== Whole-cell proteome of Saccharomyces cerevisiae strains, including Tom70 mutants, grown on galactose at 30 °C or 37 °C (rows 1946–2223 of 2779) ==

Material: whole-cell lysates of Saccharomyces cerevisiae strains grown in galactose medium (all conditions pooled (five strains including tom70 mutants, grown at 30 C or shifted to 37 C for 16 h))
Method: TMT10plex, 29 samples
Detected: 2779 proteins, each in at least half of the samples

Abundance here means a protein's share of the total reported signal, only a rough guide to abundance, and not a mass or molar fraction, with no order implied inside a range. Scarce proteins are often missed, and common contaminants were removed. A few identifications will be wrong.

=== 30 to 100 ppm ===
ABZ2 – Aminodeoxychorismate lyase [Q03266]
ACL4 – Assembly chaperone of RPL4 [Q03771]
ADD66 – Proteasome assembly chaperone 2 [P36040]
ADI1 – Acireductone dioxygenase [Q03677]
AFG2 – ATPase family gene 2 protein [P32794]
AIM3 – Altered inheritance of mitochondria protein 3 [P38266]
AIM32 – Altered inheritance of mitochondria protein 32 [Q04689]
ALE1 – Lysophospholipid acyltransferase [Q08548]
ALG11 – GDP-Man:Man(3)GlcNAc(2)-PP-Dol alpha-1,2-mannosyltransferase [P53954]
ANR2 – Uncharacterized protein ANR2 [P36090]
APM3 – AP-3 complex subunit mu [P38153]
ASG1 – Activator of stress genes 1 [P40467]
ASM4 – Nucleoporin ASM4 [Q05166]
AST2 – Protein AST2 [P39945]
ATG21 – Autophagy-related protein 21 [Q02887]
ATG44 – Mitofissin [Q2V2P4]
ATG8 – Autophagy-related protein 8 [P38182]
ATP10 – Mitochondrial ATPase complex subunit ATP10 [P18496]
BCS1 – Mitochondrial chaperone BCS1 [P32839]
BET1 – Protein transport protein BET1 [P22804]
BNA7 – Kynurenine formamidase [Q04066]
BOL2 – BolA-like protein 2 [P53082]
BOS1 – Protein transport protein BOS1 [P25385]
BPL1 – Biotin--protein ligase [P48445]
CAF40 – Protein CAF40 [P53829]
CCA1 – CCA tRNA nucleotidyltransferase, mitochondrial [P21269]
CCW14 – Covalently-linked cell wall protein 14 [O13547]
CEG1 – mRNA-capping enzyme subunit alpha [Q01159]
CKB2 – Casein kinase II subunit beta' [P38930]
CMC1 – COX assembly mitochondrial protein [P36064]
CMS1 – Protein CMS1 [Q07897]
CNS1 – Hsp70/Hsp90 co-chaperone CNS1 [P33313]
COG6 – Conserved oligomeric Golgi complex subunit 6 [P53959]
COQ6 – Ubiquinone biosynthesis monooxygenase COQ6, mitochondrial [P53318]
COQ9 – Ubiquinone biosynthesis protein COQ9, mitochondrial [Q05779]
COX1 – Cytochrome c oxidase subunit 1 [P00401]
COX14 – Cytochrome c oxidase assembly protein COX14 [P39103]
CTR86 – Ataxin-10 homolog [P25355]
CUE1 – Coupling of ubiquitin conjugation to ER degradation protein 1 [P38428]
CUZ1 – CDC48-associated ubiquitin-like/zinc finger protein 1 [P53899]
DAL3 – Ureidoglycolate lyase [P32459]
DBF2 – Cell cycle protein kinase DBF2 [P22204]
DBP1 – ATP-dependent RNA helicase DBP1 [P24784]
DBP6 – ATP-dependent RNA helicase DBP6 [P53734]
DBP7 – ATP-dependent RNA helicase DBP7 [P36120]
DCP1 – mRNA-decapping enzyme subunit 1 [Q12517]
DIA4 – Serine--tRNA ligase, mitochondrial [P38705]
DIC1 – Mitochondrial dicarboxylate transporter [Q06143]
DIG1 – Down-regulator of invasive growth 1 [Q03063]
DMA2 – E3 ubiquitin-protein ligase DMA2 [P53924]
DOP1 – Protein DOP1 [Q03921]
DPH1 – 2-(3-amino-3-carboxypropyl)histidine synthase subunit 1 [P40487]
DRS2 – Phospholipid-transporting ATPase DRS2 [P39524]
DUG2 – Probable di- and tripeptidase DUG2 [P38149]
DYN2 – Dynein light chain 1, cytoplasmic [Q02647]
ECM1 – Shuttling pre-60S factor ECM1 [P39715]
ECM14 – Inactive metallocarboxypeptidase ECM14 [P38836]
ECM38 – Glutathione hydrolase proenzyme [Q05902]
ECT1 – Ethanolamine-phosphate cytidylyltransferase [P33412]
EFR3 – Protein EFR3 [Q03653]
EGO2 – Protein EGO2 [Q3E830]
EMC4 – ER membrane protein complex subunit 4 [P53073]
ENT4 – Epsin-4 [Q07872]
ENV10 – SRP-independent targeting protein 2 [Q99382]
EPS1 – ER-retained PMA1-suppressing protein 1 [P40557]
ERV25 – Endoplasmic reticulum vesicle protein 25 [P54837]
EXO70 – Exocyst complex component EXO70 [P19658]
FCF2 – rRNA-processing protein FCF2 [Q12035]
FOX2 – Peroxisomal hydratase-dehydrogenase-epimerase [Q02207]
FSH3 – Family of serine hydrolases 3 [Q99369]
GAL11 – Mediator of RNA polymerase II transcription subunit 15 [P19659]
GCD14 – tRNA (adenine(58)-N(1))-methyltransferase catalytic subunit TRM61 [P46959]
GCV1 – Aminomethyltransferase, mitochondrial [P48015]
GEA2 – ARF guanine-nucleotide exchange factor 2 [P39993]
GIS1 – Transcriptional activator/repressor GIS1 [Q03833]
GPA1 – Guanine nucleotide-binding protein alpha-1 subunit [P08539]
GRX8 – Glutaredoxin-8 [Q05926]
GSC2 – 1,3-beta-glucan synthase component GSC2 [P40989]
GSH1 – Glutamate--cysteine ligase [P32477]
GTB1 – Glucosidase 2 subunit beta [Q04924]
GYP5 – GTPase-activating protein GYP5 [Q12344]
HAA1 – Transcriptional activator HAA1 [Q12753]
HAT2 – Histone acetyltransferase type B subunit 2 [P39984]
HEH2 – Inner nuclear membrane protein HEH2 [Q03281]
HEL2 – E3 ubiquitin-protein ligase HEL2 [Q05580]
HEM14 – Protoporphyrinogen oxidase [P40012]
HEM4 – Uroporphyrinogen-III synthase [P06174]
HLJ1 – Protein HLJ1 [P48353]
HSE1 – Class E vacuolar protein-sorting machinery protein HSE1 [P38753]
HSM3 – DNA mismatch repair protein HSM3 [P38348]
HSP30 – 30 kDa heat shock protein [P25619]
ICP55 – Intermediate cleaving peptidase 55 [P40051]
IES3 – Ino eighty subunit 3 [Q12345]
IGO2 – mRNA stability protein IGO2 [Q9P305]
IKI1 – Elongator complex protein 5 [P38874]
IMD2 – Inosine-5'-monophosphate dehydrogenase 2 [P38697]
IMP2' – Sugar utilization regulatory protein IMP2 [P32351]
IMP3 – U3 small nucleolar ribonucleoprotein protein IMP3 [P32899]
JSN1 – Protein JSN1 [P47135]
KEX1 – Pheromone-processing carboxypeptidase KEX1 [P09620]
KTI12 – Protein KTI12 [P34253]
LAG1 – Ceramide synthase LAG1 [P38703]
LAM5 – Membrane-anchored lipid-binding protein LAM5 [P43560]
LCB4 – Sphingoid long chain base kinase 4 [Q12246]
LCB5 – Sphingoid long chain base kinase 5 [Q06147]
LEC1 – PX domain-containing protein LEC1 [Q06839]
LRP1 – Exosome complex protein LRP1 [P38801]
MAK16 – Protein MAK16 [P10962]
MBA1 – Inner membrane mitoribosome receptor MBA1, mitochondrial [P38300]
MCM3 – DNA replication licensing factor MCM3 [P24279]
MCP2 – ABC1 family protein MCP2 [Q06567]
MDM35 – Mitochondrial distribution and morphology protein 35 [O60200]
MDV1 – Mitochondrial division protein 1 [P47025]
MEP2 – Ammonium transporter MEP2 [P41948]
MGM1 – Dynamin-like GTPase MGM1, mitochondrial [P32266]
MIT1 – Transcriptional regulator MIT1 [P40002]
MNN10 – Probable alpha-1,6-mannosyltransferase MNN10 [P50108]
MON2 – Protein MON2 [P48563]
MRH4 – ATP-dependent RNA helicase MRH4, mitochondrial [P53166]
MRP17 – Small ribosomal subunit protein bS6m [P28778]
MRP2 – Small ribosomal subunit protein uS14m [P10663]
MRPL28 – Large ribosomal subunit protein mL40 [P36527]
MRPL50 – Large ribosomal subunit protein bL9m [P53724]
MTD1 – Methylenetetrahydrofolate dehydrogenase [NAD(+)] [Q02046]
MTF2 – Mitochondrial translation factor 2 [P10849]
NAB6 – RNA-binding protein NAB6 [Q03735]
NAS2 – Probable 26S proteasome regulatory subunit p27 [P40555]
NNT1 – Protein N-terminal and lysine N-methyltransferase EFM7 [Q05874]
NOT5 – General negative regulator of transcription subunit 5 [Q12514]
NTE1 – Lysophospholipase NTE1 [Q04958]
NUP85 – Nucleoporin NUP85 [P46673]
NUS1 – Dehydrodolichyl diphosphate synthase complex subunit NUS1 [Q12063]
OPI10 – Protein OPI10 [Q08202]
PAP2 – Poly(A) RNA polymerase protein 2 [P53632]
PBR1 – Uncharacterized oxidoreductase YNL181W [P53878]
PDS5 – Sister chromatid cohesion protein PDS5 [Q04264]
PEP8 – Carboxypeptidase Y-deficient protein 8 [P40335]
PER33 – Pore and endoplasmic reticulum protein of 33 kDa [Q12144]
PEX14 – Peroxisomal membrane protein PEX14 [P53112]
PEX25 – Peroxisomal membrane protein PEX25 [Q02969]
PEX30 – Peroxisomal membrane protein PEX30 [Q06169]
PHO81 – Phosphate system positive regulatory protein PHO81 [P17442]
PIR1/HSP150 – Cell wall mannoprotein PIR1 [Q03178]
PKC1 – Protein kinase C-like 1 [P24583]
PKH1 – Serine/threonine-protein kinase PKH1 [Q03407]
PMT6 – Dolichyl-phosphate-mannose--protein mannosyltransferase 6 [P42934]
POA1 – ADP-ribose 1''-phosphate phosphatase [P38218]
POL12 – DNA polymerase alpha subunit B [P38121]
PPM1 – Leucine carboxyl methyltransferase 1 [Q04081]
PRP8 – Pre-mRNA-splicing factor 8 [P33334]
PRR1 – Serine/threonine-protein kinase PRR1 [P28708]
PSP1 – Protein PSP1 [P50896]
PTC1 – Protein phosphatase 2C homolog 1 [P35182]
PTC4 – Protein phosphatase 2C homolog 4 [P38089]
PTH2 – Peptidyl-tRNA hydrolase 2 [P34222]
PXP2 – Peroxisomal protein 2 [P47148]
REH1 – Cytoplasmic 60S subunit biogenesis factor REH1 [Q06709]
RER1 – Protein RER1 [P25560]
REX2 – Oligoribonuclease, mitochondrial [P54964]
RFA2 – Replication factor A protein 2 [P26754]
RFA3 – Replication factor A protein 3 [P26755]
RGD1 – RHO GTPase-activating protein RGD1 [P38339]
RGD2 – Rho-GTPase-activating protein RGD2 [P43556]
RIX1 – Pre-rRNA-processing protein RIX1 [P38883]
RMR1 – Reduced meiotic recombination protein 1 [P53060]
RMT2 – Protein arginine N-methyltransferase 2 [Q03305]
RPB7 – DNA-directed RNA polymerase II subunit RPB7 [P34087]
RPC82 – DNA-directed RNA polymerase III subunit RPC3 [P32349]
RPD3 – Histone deacetylase RPD3 [P32561]
RPF1 – Ribosome production factor 1 [P38805]
RPL22B – Large ribosomal subunit protein eL22B [P56628]
RPL26A – Large ribosomal subunit protein uL24A [P05743]
RPL36A – Large ribosomal subunit protein eL36A [P05745]
RPO41 – DNA-directed RNA polymerase, mitochondrial [P13433]
RPP1 – Ribonuclease P/MRP protein subunit RPP1 [P38786]
RRP14 – Ribosomal RNA-processing protein 14 [P36080]
RRP6 – Exosome complex exonuclease RRP6 [Q12149]
RSC2 – Chromatin structure-remodeling complex subunit RSC2 [Q06488]
RSC3 – Chromatin structure-remodeling complex protein RSC3 [Q06639]
RSC58 – Chromatin structure-remodeling complex protein RSC58 [Q07979]
RSC9 – Chromatin structure-remodeling complex subunit RSC9 [Q03124]
RSM27 – Small ribosomal subunit protein mS33 [P53305]
RSN1 – Uncharacterized protein RSN1 [Q03516]
RUP1 – UBA domain-containing protein RUP1 [Q12242]
SAM37 – Sorting assembly machinery 37 kDa subunit [P50110]
SCH9 – Serine/threonine-protein kinase SCH9 [P11792]
SCJ1 – DnaJ-related protein SCJ1 [P25303]
SCO1 – Protein SCO1, mitochondrial [P23833]
SDT1 – Suppressor of disruption of TFIIS [P53078]
SEC11 – Signal peptidase complex catalytic subunit SEC11 [P15367]
SED5 – Integral membrane protein SED5 [Q01590]
SET2 – Histone-lysine N-methyltransferase, H3 lysine-36 specific [P46995]
SET5 – Histone-lysine N-methyltransferase SET5 [P38890]
SHE4 – SWI5-dependent HO expression protein 4 [P51534]
SLX9 – Ribosome biogenesis protein SLX9 [P53251]
SMC3 – Structural maintenance of chromosomes protein 3 [P47037]
SMM1 – tRNA-dihydrouridine(20) synthase [NAD(P)+] [P53720]
SOL1 – 6-phosphogluconolactonase-like protein 1 [P50278]
SOL4 – 6-phosphogluconolactonase 4 [P53315]
SPC3 – Signal peptidase complex subunit 3 [Q12133]
SPP41 – Protein SPP41 [P38904]
SPT2 – Protein SPT2 [P06843]
SRB4 – Mediator of RNA polymerase II transcription subunit 17 [P32569]
SRY1 – L-threo-3-hydroxyaspartate ammonia-lyase [P36007]
STE12 – Protein STE12 [P13574]
STR2 – Cystathionine gamma-synthase [P47164]
SUA7 – Transcription initiation factor IIB [P29055]
SUM1 – Suppressor of mar1-1 protein [P46676]
SWI6 – Regulatory protein SWI6 [P09959]
SYO1 – Synchronized import protein 1 [Q07395]
TAE1 – Alpha N-terminal protein methyltransferase 1 [P38340]
TAF12 – SAGA complex/transcription factor TFIID complex subunit TAF12 [Q03761]
TAF9 – SAGA complex/transcription factor TFIID complex subunit TAF9 [Q05027]
TAP42 – Type 2A phosphatase-associated protein 42 [Q04372]
TDA2 – Topoisomerase I damage affected protein 2 [P40045]
TFB4 – General transcription and DNA repair factor IIH subunit TFB4 [Q12004]
TIM12 – Mitochondrial import inner membrane translocase subunit TIM12 [P32830]
TIM13 – Mitochondrial import inner membrane translocase subunit TIM13 [P53299]
TIM17 – Mitochondrial import inner membrane translocase subunit TIM17 [P39515]
TIM23 – Mitochondrial import inner membrane translocase subunit TIM23 [P32897]
TIP20 – Protein transport protein TIP20 [P33891]
TLG2 – t-SNARE affecting a late Golgi compartment protein 2 [Q08144]
TOA2 – Transcription initiation factor IIA subunit 2 [P32774]
TOP1 – DNA topoisomerase 1 [P04786]
TOP2 – DNA topoisomerase 2 [P06786]
TOR1 – Serine/threonine-protein kinase TOR1 [P35169]
TRM5 – tRNA (guanine(37)-N(1))-methyltransferase [P38793]
TRM9 – tRNA (carboxymethyluridine(34)-5-O)-methyltransferase [P49957]
TRP1 – N-(5'-phosphoribosyl)anthranilate isomerase [P00912]
TSA2 – Peroxiredoxin TSA2 [Q04120]
TSC10 – 3-ketodihydrosphingosine reductase TSC10 [P38342]
TUB3 – Tubulin alpha-3 chain [P09734]
TYW3 – tRNA wybutosine-synthesizing protein 3 [P53177]
UBC13 – Ubiquitin-conjugating enzyme E2 13 [P52490]
UBP13 – Ubiquitin carboxyl-terminal hydrolase 13 [P38187]
UBX2 – UBX domain-containing protein 2 [Q04228]
UBX7 – UBX domain-containing protein 7 [P38349]
UFE1 – Syntaxin UFE1 [P41834]
UGO1 – Mitochondrial fusion and transport protein UGO1 [Q03327]
UPF3 – Nonsense-mediated mRNA decay protein 3 [P48412]
URA10 – Orotate phosphoribosyltransferase 2 [P30402]
URB1 – Nucleolar pre-ribosomal-associated protein 1 [P34241]
UTP15 – U3 small nucleolar RNA-associated protein 15 [Q04305]
UTR2 – Congo red hypersensitive protein 2 [P32623]
VAC14 – Vacuole morphology and inheritance protein 14 [Q06708]
VMA3 – V-type proton ATPase subunit c [P25515]
VOA1 – V0 assembly protein 1 [P53262]
VPS13 – Intermembrane lipid transfer protein VPS13 [Q07878]
VPS35 – Vacuolar protein sorting-associated protein 35 [P34110]
VPS45 – Vacuolar protein sorting-associated protein 45 [P38932]
VPS60 – Vacuolar protein-sorting-associated protein 60 [Q03390]
VPS75 – Vacuolar protein sorting-associated protein 75 [P53853]
VTA1 – Vacuolar protein sorting-associated protein VTA1 [Q06263]
YBR096W – Probable thioesterase YBR096W [P38256]
YBR287W – Uncharacterized transporter YBR287W [P38355]
YCR051W – Ankyrin repeat-containing protein YCR051W [P25631]
YDL144C – Uncharacterized protein YDL144C [Q07589]
YDR248C – Probable gluconokinase [Q03786]
YDR381C-A – Uncharacterized mitochondrial outer membrane protein YDR381C-A [Q3E6R5]
YDR476C – Uncharacterized protein YDR476C [Q03362]
YER010C – 4-hydroxy-4-methyl-2-oxoglutarate aldolase [P40011]
YIR035C – Uncharacterized oxidoreductase YIR035C [P40579]
YKL018C-A – Uncharacterized protein YKL018C-A [Q3E7A7]
YKL023W – Uncharacterized protein YKL023W [P36103]
YKL100C – Probable intramembrane protease YKL100C [P34248]
YKR070W – Mitochondrial hydrolase YKR070W [P36151]
YLF2 – Obg-like ATPase homolog [P38746]
YMR124W – Uncharacterized protein YMR124W [P39523]
YNR040W – Uncharacterized protein YNR040W [P53736]
YPK3 – Serine/threonine-protein kinase YPK3 [P38070]
YPL247C – WD repeat-containing protein YPL247C [Q12523]
YPP1 – Cargo-transport protein YPP1 [P46951]
YPR172W – Pyridoxamine 5'-phosphate oxidase homolog [Q06608]
YRA2 – RNA annealing protein YRA2 [P36036]
YTA7 – ATPase histone chaperone YTA7 [P40340]
YUH1 – Ubiquitin carboxyl-terminal hydrolase YUH1 [P35127]
ZIP1 – Synaptonemal complex protein ZIP1 [P31111]
ZRC1 – Vacuolar zinc transporter ZRC1 [P20107]